## PF3D7_1364300 (RNA helicase) in Plasmodium falciparum

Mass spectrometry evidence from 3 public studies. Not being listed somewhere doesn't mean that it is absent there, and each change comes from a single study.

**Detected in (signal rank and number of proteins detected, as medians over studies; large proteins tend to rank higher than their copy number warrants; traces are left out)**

- cultured cells [no. 2200 of 3800 (2 studies, 2200 to 2300)]
- gametocytes [no. 2600 of 4300 (1 study)]
- asexual blood stage (Plasmodium falciparum with Homo sapiens) [no. 3300 of 5900 (1 study)]